== Sus scrofa USP46 (Ubiquitin carboxyl-terminal hydrolase 46) ==

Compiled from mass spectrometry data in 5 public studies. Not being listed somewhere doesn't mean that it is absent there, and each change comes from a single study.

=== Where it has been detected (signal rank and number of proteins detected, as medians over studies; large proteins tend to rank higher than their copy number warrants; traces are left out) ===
* caudate nucleus	rank 2100 of 5100 (1 study)
* cerebral cortex	rank 2200 of 4600 (1 study)
* lung	rank 3200 of 6100 (1 study)
* pancreatic ductal organoids	rank 4600 of 8300 (1 study)

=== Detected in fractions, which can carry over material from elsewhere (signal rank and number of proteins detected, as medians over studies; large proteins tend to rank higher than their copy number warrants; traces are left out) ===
* gastric parietal cells, tubulovesicles	rank 430 of 2400 (1 study)

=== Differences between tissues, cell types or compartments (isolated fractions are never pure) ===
* jejunum vs proximal colon [gastrointestinal mucus of adult pig]: 1.4× higher (n=3)